**Leucine-rich repeat-containing protein 49 (Lrrc49) in Rattus norvegicus**

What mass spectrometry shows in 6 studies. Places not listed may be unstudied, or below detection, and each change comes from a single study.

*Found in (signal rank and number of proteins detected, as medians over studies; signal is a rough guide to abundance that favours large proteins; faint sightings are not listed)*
spermatids	#1100 of 4200 (1 study)
spermatocytes	#1100 of 4300 (1 study)
medial prefrontal cortex	#3100 of 4500 (1 study)
frontal cortex	#3800 of 6700 (1 study)
testis	#3900 of 5600 (1 study)
hippocampus	#4800 of 8500 (2 studies, 3800 to 5900)